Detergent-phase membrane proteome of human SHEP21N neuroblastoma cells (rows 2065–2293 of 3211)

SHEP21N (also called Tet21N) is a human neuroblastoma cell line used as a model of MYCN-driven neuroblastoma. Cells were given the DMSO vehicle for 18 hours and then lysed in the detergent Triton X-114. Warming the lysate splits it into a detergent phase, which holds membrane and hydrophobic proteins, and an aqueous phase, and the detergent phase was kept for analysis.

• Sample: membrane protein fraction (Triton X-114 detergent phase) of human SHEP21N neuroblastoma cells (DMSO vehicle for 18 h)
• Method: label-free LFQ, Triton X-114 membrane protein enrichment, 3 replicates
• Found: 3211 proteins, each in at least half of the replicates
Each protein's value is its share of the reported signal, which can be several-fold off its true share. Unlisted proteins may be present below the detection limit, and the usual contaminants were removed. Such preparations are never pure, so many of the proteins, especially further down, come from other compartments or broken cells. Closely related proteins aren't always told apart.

rank,gene,protein_name,abundance (ppm),found_in,known_location
2065,BIRC6,Dual E2 ubiquitin-conjugating enzyme/E3 ubiquitin-protein ligase BIRC6,26,3/3,Golgi and endosome
2066,RRM2,Ribonucleoside-diphosphate reductase subunit M2,26,3/3,cytoplasm and nucleus
2067,HMGB2,High mobility group protein B2,26,3/3,nucleus and chromosome
2068,EIF2AK2,"Interferon-induced, double-stranded RNA-activated protein kinase",26,3/3,cytoplasm and nucleus
2069,CTSC,Dipeptidyl peptidase 1,25,3/3,lysosome
2070,EFNB1,Ephrin-B1,25,3/3,cell membrane and membrane raft
2071,ARFIP1,Arfaptin-1,25,3/3,Golgi
2072,C19orf25,UPF0449 protein C19orf25,25,3/3,
2073,DHX15,ATP-dependent RNA helicase DHX15,25,3/3,nucleus and nucleolus
2074,TMEM63B,Mechanosensitive cation channel TMEM63B,25,3/3,cell membrane and endoplasmic reticulum
2075,BTF3,Transcription factor BTF3,25,3/3,cytoplasm and nucleus
2076,HLTF,Helicase-like transcription factor,25,3/3,cytoplasm and nucleus
2077,ELOC,Elongin-C,25,3/3,nucleus
2078,FECH,"Ferrochelatase, mitochondrial",25,3/3,mitochondrion
2079,NDUFB8,"NADH dehydrogenase [ubiquinone] 1 beta subcomplex subunit 8, mitochondrial",25,3/3,mitochondrion
2080,SIRT2,NAD-dependent protein deacetylase sirtuin-2,25,3/3,nucleus and cytoplasm
2081,PLA2G4A,Cytosolic phospholipase A2,25,3/3,cytoplasm and Golgi
2082,TIA1,Cytotoxic granule associated RNA binding protein TIA1,25,3/3,nucleus and cytoplasm
2083,C6orf47,Uncharacterized protein C6orf47,25,3/3,
2084,SMN1,Survival motor neuron protein,25,3/3,nucleus and gem
2085,SRSF6,Serine/arginine-rich splicing factor 6,25,3/3,nucleus
2086,ABHD14B,Putative protein-lysine deacylase ABHD14B,25,3/3,cytoplasm and nucleus
2087,RB1,Retinoblastoma-associated protein,25,3/3,nucleus and cytoplasm
2088,RIN1,Ras and Rab interactor 1,25,3/3,cytoplasm and membrane
2089,SLC5A3,Sodium/myo-inositol cotransporter,25,3/3,apical cell membrane and basolateral cell membrane
2090,LARP1,La-related protein 1,25,3/3,cytoplasm and cytoplasmic granule
2091,MRPS2,Small ribosomal subunit protein uS2m,25,3/3,mitochondrion
2092,TREX1,Three-prime repair exonuclease 1,25,3/3,nucleus and cytoplasm
2093,COPZ1,Coatomer subunit zeta-1,25,3/3,cytoplasm and Golgi
2094,ILK,Scaffold protein ILK,25,3/3,cell junction and focal adhesion
2095,RAB20,Ras-related protein Rab-20,25,3/3,Golgi and cytoplasmic vesicle
2096,MED27,Mediator of RNA polymerase II transcription subunit 27,25,3/3,nucleus
2097,PISD,"Phosphatidylserine decarboxylase proenzyme, mitochondrial",25,3/3,mitochondrion and cytoplasm
2098,ZFYVE1,Zinc finger FYVE domain-containing protein 1,25,3/3,Golgi and endoplasmic reticulum
2099,FOXRED1,FAD-dependent oxidoreductase domain-containing protein 1,25,3/3,mitochondrion
2100,POMT1,Protein O-mannosyl-transferase 1,25,3/3,endoplasmic reticulum
2101,PIP4K2C,Phosphatidylinositol 5-phosphate 4-kinase type-2 gamma,25,3/3,endoplasmic reticulum and cytoplasm
2102,KHDRBS1,"KH domain-containing, RNA-binding, signal transduction-associated protein 1",24,3/3,nucleus and cytoplasm
2103,ABHD17B,Alpha/beta hydrolase domain-containing protein 17B,24,3/3,cell membrane and recycling endosome membrane
2104,TUBAL3,Tubulin alpha chain-like 3,24,2/3,cytoplasm and cytoskeleton
2105,DLGAP4,Disks large-associated protein 4,24,3/3,membrane
2106,PSMG4,Proteasome assembly chaperone 4,24,3/3,
2107,CAPNS1,Calpain small subunit 1,24,3/3,cytoplasm and cell membrane
2108,ACAD10,Acyl-CoA dehydrogenase family member 10,24,3/3,
2109,PXMP2,Peroxisomal membrane protein 2,24,3/3,peroxisome
2110,PPP4R1,Serine/threonine-protein phosphatase 4 regulatory subunit 1,24,3/3,
2111,NOP14,Nucleolar protein 14,24,3/3,nucleus and nucleolus
2112,COQ7,"NADPH-dependent 3-demethoxyubiquinone 3-hydroxylase, mitochondrial",24,3/3,mitochondrion and nucleus
2113,VCP,Transitional endoplasmic reticulum ATPase,24,3/3,cytoplasm and cytosol
2114,SYNGR1,Synaptogyrin-1,24,3/3,cytoplasmic vesicle and secretory vesicle
2115,FKRP,Ribitol 5-phosphate transferase FKRP,24,3/3,Golgi and secreted
2116,NME3,Nucleoside diphosphate kinase 3,24,3/3,mitochondrion and cytoplasm
2117,ERAL1,"GTPase Era, mitochondrial",24,3/3,mitochondrion
2118,RTCB,RNA-splicing ligase RtcB homolog,24,3/3,nucleus and cytoplasm
2119,FAM114A1,Protein NOXP20,24,3/3,cytoplasm
2120,AP1S1,AP-1 complex subunit sigma-1A,24,3/3,Golgi and cytoplasmic vesicle membrane
2121,MLST8,Target of rapamycin complex subunit LST8,24,3/3,lysosome and cytoplasm
2122,RAE1,mRNA export factor RAE1,24,3/3,cytoplasm and nucleus
2123,SFT2D1,Vesicle transport protein SFT2A,24,3/3,membrane
2124,TUBA1A/TUBA3D/TUBA3C,Tubulin alpha-1A chain,24,3/3,cytoplasm and cytoskeleton
2125,CENPF,Centromere protein F,24,2/3,cytoplasm and perinuclear region
2126,PARP16,Protein mono-ADP-ribosyltransferase PARP16,24,3/3,endoplasmic reticulum
2127,ATP11A,Phospholipid-transporting ATPase IH,24,3/3,cell membrane and early endosome
2128,TPT1,Translationally-controlled tumor protein,24,3/3,cytoplasm
2129,GSDME,Gasdermin-E,24,3/3,cell membrane and cytoplasm
2130,PNPLA8,Calcium-independent phospholipase A2-gamma,24,3/3,endoplasmic reticulum and mitochondrion
2131,ATG4B,Cysteine protease ATG4B,24,3/3,cytoplasm and cytosol
2132,OSTM1,Osteopetrosis-associated transmembrane protein 1,23,3/3,lysosome
2133,SNAPIN,SNARE-associated protein Snapin,23,3/3,membrane and cytoplasm
2134,TRAPPC2B/TRAPPC2,Trafficking protein particle complex subunit 2B,23,3/3,nucleus and cytoplasm
2135,CPD,Carboxypeptidase D,23,3/3,cell membrane
2136,CSTB,Cystatin-B,23,2/3,cytoplasm and nucleus
2137,DOCK1,Dedicator of cytokinesis protein 1,23,3/3,cytoplasm and membrane
2138,STAT2,Signal transducer and activator of transcription 2,23,3/3,cytoplasm and nucleus
2139,YARS2,"Tyrosine--tRNA ligase, mitochondrial",23,3/3,mitochondrion
2140,NECTIN3,Nectin-3,23,3/3,cell membrane and postsynaptic cell membrane
2141,GDAP1,Ganglioside-induced differentiation-associated protein 1,23,3/3,mitochondrion and cytoplasm
2142,POLR3C,DNA-directed RNA polymerase III subunit RPC3,23,3/3,nucleus
2143,NIT2,Omega-amidase NIT2,23,3/3,cytoplasm
2144,DTWD1,tRNA-uridine aminocarboxypropyltransferase 1,23,3/3,nucleus
2145,EYA3,Protein phosphatase EYA3,23,3/3,cytoplasm and nucleus
2146,UBA5,Ubiquitin-like modifier-activating enzyme 5,23,3/3,cytoplasm and nucleus
2147,RFC4,Replication factor C subunit 4,23,3/3,nucleus
2148,TPM1,Tropomyosin alpha-1 chain,23,3/3,cytoplasm and cytoskeleton
2149,ARIH1,E3 ubiquitin-protein ligase ARIH1,23,3/3,cytoplasm and nucleus
2150,MFSD12,Major facilitator superfamily domain-containing protein 12,23,3/3,melanosome membrane and lysosome
2151,SCFD2,Sec1 family domain-containing protein 2,23,3/3,
2152,SKP1,S-phase kinase-associated protein 1,23,3/3,
2153,CTSB,Cathepsin B,23,3/3,lysosome and melanosome
2154,SFXN2,Sideroflexin-2,23,3/3,mitochondrion
2155,SLC37A4,Glucose-6-phosphate exchanger SLC37A4,23,3/3,endoplasmic reticulum
2156,STX2,Syntaxin-2,22,3/3,membrane
2157,STEAP2,Metalloreductase STEAP2,22,3/3,endosome membrane and cell membrane
2158,ABHD5,1-acylglycerol-3-phosphate O-acyltransferase ABHD5,22,3/3,cytoplasm and lipid droplet
2159,BTN2A1,Butyrophilin subfamily 2 member A1,22,3/3,membrane
2160,SUN1,SUN domain-containing protein 1,22,3/3,nucleus
2161,GYG1,Glycogenin-1,22,3/3,cytoplasm and nucleus
2162,NIPA2,Magnesium transporter NIPA2,22,3/3,cell membrane and early endosome
2163,ZDHHC3,Palmitoyltransferase ZDHHC3,22,3/3,Golgi
2164,PAQR7,Membrane progestin receptor alpha,22,3/3,cell membrane
2165,DMAC2L,"ATP synthase subunit s, mitochondrial",22,3/3,mitochondrion
2166,FBL,rRNA 2'-O-methyltransferase fibrillarin,22,3/3,nucleus and nucleolus
2167,PPP2R5D,Serine/threonine-protein phosphatase 2A 56 kDa regulatory subunit delta isoform,22,3/3,cytoplasm and nucleus
2168,SPPL2A,Signal peptide peptidase-like 2A,22,3/3,late endosome membrane and lysosome
2169,CKLF,Chemokine-like factor,22,2/3,secreted and membrane
2170,GPR180,Integral membrane protein GPR180,22,3/3,membrane
2171,MSRA,Mitochondrial peptide methionine sulfoxide reductase,22,3/3,mitochondrion and cytoplasm
2172,CPSF3,Cleavage and polyadenylation specificity factor subunit 3,22,3/3,nucleus
2173,IGF2BP1,Insulin-like growth factor 2 mRNA-binding protein 1,22,3/3,nucleus and cytoplasm
2174,NAT14,Probable N-acetyltransferase 14,22,3/3,membrane
2175,ZFPL1,Zinc finger protein-like 1,22,3/3,Golgi
2176,PANK3,Pantothenate kinase 3,22,3/3,cytoplasm
2177,REEP5,Receptor expression-enhancing protein 5,22,3/3,endoplasmic reticulum and sarcoplasmic reticulum membrane
2178,ARHGEF2,Rho guanine nucleotide exchange factor 2,22,3/3,cytoplasm and cytoskeleton
2179,RAC3,Ras-related C3 botulinum toxin substrate 3,22,3/3,cytoplasm and endomembrane system
2180,ARHGDIA,Rho GDP-dissociation inhibitor 1,22,3/3,cytoplasm
2181,SPG7,Mitochondrial inner membrane m-AAA protease component paraplegin,22,3/3,mitochondrion
2182,MCM2,DNA replication licensing factor MCM2,22,3/3,nucleus and chromosome
2183,KRT8,"Keratin, type II cytoskeletal 8",22,3/3,cytoplasm and nucleus
2184,TOR2A,Torsin-2A,22,3/3,endoplasmic reticulum
2185,PAXBP1,PAX3- and PAX7-binding protein 1,22,3/3,nucleus
2186,PSEN2,Presenilin-2,22,3/3,endoplasmic reticulum and Golgi
2187,ABR,Active breakpoint cluster region-related protein,22,3/3,cell projection and dendritic spine
2188,HSPB6,Heat shock protein beta-6,22,3/3,cytoplasm and nucleus
2189,SGMS1,Phosphatidylcholine:ceramide cholinephosphotransferase 1,22,3/3,Golgi
2190,OTULIN,Ubiquitin thioesterase otulin,22,3/3,cytoplasm
2191,SND1,Staphylococcal nuclease domain-containing protein 1,22,3/3,cytoplasm and nucleus
2192,APPBP2,Amyloid protein-binding protein 2,21,3/3,nucleus and cytoplasm
2193,LYPLAL1,Lysophospholipase-like protein 1,21,3/3,cytoplasm and cytosol
2194,SMIM8,Small integral membrane protein 8,21,3/3,membrane
2195,CMIP,C-Maf-inducing protein,21,3/3,nucleus and cytoplasm
2196,ALG3,"Dol-P-Man:Man(5)GlcNAc(2)-PP-Dol alpha-1,3-mannosyltransferase",21,3/3,endoplasmic reticulum
2197,UNC93B1,Protein unc-93 homolog B1,21,3/3,endoplasmic reticulum and endosome
2198,SCYL3,Protein-associating with the carboxyl-terminal domain of ezrin,21,3/3,cytoplasm and Golgi
2199,ACAT1,"Acetyl-CoA acetyltransferase, mitochondrial",21,3/3,mitochondrion
2200,SEC11C,Signal peptidase complex catalytic subunit SEC11C,21,3/3,endoplasmic reticulum
2201,CSNK2A1/CSNK2A3,Casein kinase II subunit alpha,21,3/3,nucleus
2202,ZDHHC7,Palmitoyltransferase ZDHHC7,21,3/3,Golgi
2203,SLC19A3,Thiamine transporter 2,21,2/3,membrane
2204,ATP9A,Probable phospholipid-transporting ATPase IIA,21,3/3,early endosome membrane and recycling endosome membrane
2205,CNOT11,CCR4-NOT transcription complex subunit 11,21,3/3,cytoplasm and nucleus
2206,DEK,Protein DEK,21,3/3,nucleus
2207,PMPCB,Mitochondrial-processing peptidase subunit beta,21,3/3,mitochondrion
2208,DCXR,L-xylulose reductase,21,3/3,membrane
2209,GSDMD,Gasdermin-D,21,3/3,cytoplasm and cytosol
2210,SLC30A9,"Proton-coupled zinc antiporter SLC30A9, mitochondrial",21,3/3,mitochondrion and nucleus
2211,CNOT4,CCR4-NOT transcription complex subunit 4,21,3/3,cytoplasm and nucleus
2212,CDK9,Cyclin-dependent kinase 9,21,3/3,nucleus and cytoplasm
2213,AGPAT1,1-acyl-sn-glycerol-3-phosphate acyltransferase alpha,21,3/3,endoplasmic reticulum
2214,GRAMD1A,Protein Aster-A,21,3/3,endoplasmic reticulum and cell membrane
2215,MRPL28,Large ribosomal subunit protein bL28m,21,3/3,mitochondrion
2216,SLC35B1,Solute carrier family 35 member B1,21,3/3,endoplasmic reticulum
2217,VRK1,Serine/threonine-protein kinase VRK1,21,3/3,nucleus and cytoplasm
2218,DYNC1LI2,Cytoplasmic dynein 1 light intermediate chain 2,20,3/3,cytoplasm and cytoskeleton
2219,SEPTIN2,Septin-2,20,3/3,cytoplasm and cytoskeleton
2220,LMBRD2,G-protein coupled receptor-associated protein LMBRD2,20,3/3,cell membrane
2221,PDIA3,Protein disulfide-isomerase A3,20,3/3,endoplasmic reticulum and melanosome
2222,PFDN2,Prefoldin subunit 2,20,3/3,nucleus and cytoplasm
2223,BROX,BRO1 domain-containing protein BROX,20,3/3,nucleus
2224,TMEM192,Transmembrane protein 192,20,3/3,lysosome and late endosome
2225,TENM3,Teneurin-3,20,3/3,cell membrane and cell projection
2226,RAB31,Ras-related protein Rab-31,20,3/3,Golgi and early endosome
2227,NR3C1,Glucocorticoid receptor,20,3/3,cytoplasm and nucleus
2228,B4GALT4,"Beta-1,4-galactosyltransferase 4",20,3/3,Golgi and secreted
2229,RABL2B/RABL2A,Rab-like protein 2B,20,3/3,cytoplasm and cytoskeleton
2230,SORT1,Sortilin,20,3/3,Golgi and endosome membrane
2231,NUDT16,U8 snoRNA-decapping enzyme,20,3/3,nucleus and nucleoplasm
2232,TPBG,Trophoblast glycoprotein,20,3/3,cell membrane
2233,EMC6,ER membrane protein complex subunit 6,20,2/3,endoplasmic reticulum
2234,AASS,"Alpha-aminoadipic semialdehyde synthase, mitochondrial",20,3/3,mitochondrion
2235,MARVELD1,MARVEL domain-containing protein 1,20,3/3,cell membrane and cytoplasm
2236,RTCA,RNA 3'-terminal phosphate cyclase,20,3/3,nucleus and nucleoplasm
2237,GALNT10,Polypeptide N-acetylgalactosaminyltransferase 10,20,3/3,Golgi
2238,OGT,UDP-N-acetylglucosamine--peptide N-acetylglucosaminyltransferase 110 kDa subunit,20,3/3,nucleus and cytoplasm
2239,TMEM164,Transmembrane protein 164,20,3/3,membrane
2240,ALG14,UDP-N-acetylglucosamine transferase subunit ALG14,20,3/3,endoplasmic reticulum
2241,SRSF2/SRSF8,Serine/arginine-rich splicing factor 2,20,3/3,nucleus and nucleoplasm
2242,KLHL11,Kelch-like protein 11,20,3/3,
2243,SAE1,SUMO-activating enzyme subunit 1,20,3/3,nucleus
2244,RUSC1,AP-4 complex accessory subunit RUSC1,20,3/3,cytoplasm and nucleus
2245,AGPAT4,1-acyl-sn-glycerol-3-phosphate acyltransferase delta,20,3/3,endoplasmic reticulum
2246,FIBP,Acidic fibroblast growth factor intracellular-binding protein,20,3/3,nucleus and endomembrane system
2247,ASB3,Ankyrin repeat and SOCS box protein 3,20,3/3,cytoplasm
2248,CLN3,Battenin,20,3/3,lysosome and late endosome
2249,LEMD3,Inner nuclear membrane protein Man1,20,3/3,nucleus
2250,SEMA7A,Semaphorin-7A,20,3/3,cell membrane
2251,CRABP2,Cellular retinoic acid-binding protein 2,20,3/3,cytoplasm and endoplasmic reticulum
2252,SMG9,Nonsense-mediated mRNA decay factor SMG9,20,3/3,
2253,PRDX3,"Thioredoxin-dependent peroxide reductase, mitochondrial",20,3/3,mitochondrion and cytoplasm
2254,TSPAN15,Tetraspanin-15,20,3/3,cell membrane and late endosome membrane
2255,PPM1B,Protein phosphatase 1B,20,3/3,cytoplasm and cytosol
2256,CDK7,Cyclin-dependent kinase 7,20,3/3,nucleus and cytoplasm
2257,GTPBP4,GTP-binding protein 4,20,3/3,nucleus and nucleolus
2258,RHOC,Rho-related GTP-binding protein RhoC,20,3/3,cell membrane and cleavage furrow
2259,ERAP2,Endoplasmic reticulum aminopeptidase 2,19,3/3,endoplasmic reticulum
2260,B3GAT3,Galactosylgalactosylxylosylprotein 3-beta-glucuronosyltransferase 3,19,3/3,Golgi
2261,LPCAT4,Lysophospholipid acyltransferase LPCAT4,19,3/3,endoplasmic reticulum
2262,PACC1,Proton-activated chloride channel,19,3/3,cell membrane
2263,VPS4B,Vacuolar protein sorting-associated protein 4B,19,3/3,late endosome membrane
2264,SNX7,Sorting nexin-7,19,3/3,early endosome membrane
2265,SCYL2,SCY1-like protein 2,19,3/3,cytoplasmic vesicle and clathrin-coated vesicle
2266,PRDX6,Peroxiredoxin-6,19,3/3,cytoplasm and lysosome
2267,CRELD1,Protein disulfide isomerase CRELD1,19,3/3,membrane
2268,CLCN5,H(+)/Cl(-) exchange transporter 5,19,3/3,Golgi and endosome membrane
2269,TPRG1L,Tumor protein p63-regulated gene 1-like protein,19,3/3,cytoplasmic vesicle and secretory vesicle
2270,COPB2,Coatomer subunit beta',19,3/3,cytoplasm and cytosol
2271,TMEM35B,Transmembrane protein 35B,19,3/3,membrane
2272,LGALS8,Galectin-8,19,3/3,cytoplasmic vesicle and cytoplasm
2273,DOCK5,Dedicator of cytokinesis protein 5,19,3/3,cytoplasm and cell membrane
2274,ARL6IP6,ADP-ribosylation factor-like protein 6-interacting protein 6,19,3/3,nucleus
2275,DHRS1,Dehydrogenase/reductase SDR family member 1,19,3/3,endoplasmic reticulum
2276,MOCS3,Adenylyltransferase and sulfurtransferase MOCS3,19,3/3,cytoplasm and cytosol
2277,STRN,Striatin,19,3/3,cytoplasm and membrane
2278,HNRNPD,Heterogeneous nuclear ribonucleoprotein D0,19,3/3,nucleus and cytoplasm
2279,TRAPPC4,Trafficking protein particle complex subunit 4,19,3/3,postsynaptic cell membrane and Golgi
2280,CD274,Programmed cell death 1 ligand 1,19,3/3,cell membrane and early endosome membrane
2281,TAF9B,Transcription initiation factor TFIID subunit 9B,19,3/3,nucleus
2282,DPY19L3,Protein C-mannosyl-transferase DPY19L3,19,3/3,endoplasmic reticulum
2283,COPG2,Coatomer subunit gamma-2,19,3/3,cytoplasm and cytosol
2284,TONSL,Tonsoku-like protein,19,3/3,nucleus and chromosome
2285,NDUFV1,"NADH dehydrogenase [ubiquinone] flavoprotein 1, mitochondrial",19,3/3,mitochondrion
2286,BCL2L2,Bcl-2-like protein 2,19,3/3,mitochondrion
2287,UBL4A,Ubiquitin-like protein 4A,19,3/3,cytoplasm and cytosol
2288,GLTP,Glycolipid transfer protein,19,3/3,cytoplasm
2289,SIRPA,Tyrosine-protein phosphatase non-receptor type substrate 1,19,3/3,membrane
2290,SNRPB/SNRPN,Small nuclear ribonucleoprotein-associated proteins B and B',19,3/3,cytoplasm and cytosol
2291,YIPF1,Protein YIPF1,18,3/3,Golgi and late endosome membrane
2292,ABHD13,Protein ABHD13,18,3/3,membrane
2293,MPV17L2,Mpv17-like protein 2,18,3/3,membrane and mitochondrion